# ZMO1934 – N-6 DNA methylase in Zymomonas mobilis

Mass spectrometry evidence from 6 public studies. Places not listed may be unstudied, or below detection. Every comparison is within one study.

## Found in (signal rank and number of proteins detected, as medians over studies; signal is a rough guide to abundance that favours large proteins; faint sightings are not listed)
cultured cells	#340 of 1500 (6 studies, 290 to 600)

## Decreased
cell pellets of Zymomonas mobilis ZM4 expressing Caulobacter crescentus glycosyl hydrolase GH3; cellobiose-adapted growth vs glucose growth: 1.6x (n=3)
extracellular fraction (culture supernatant) of Zymomonas mobilis ZM4 expressing Caulobacter crescentus glycosyl hydrolase GH3; sucrose-adapted growth vs glucose growth: 2x (n=3)
Zymomonas mobilis ZM4 cultures grown anaerobically; 0.8 M ethanol vs untreated minimal medium: 1.5x (n=3)
Zymomonas mobilis ZM4 cultures grown anaerobically; 0.15 M isobutanol vs untreated minimal medium: 1.6x (n=4)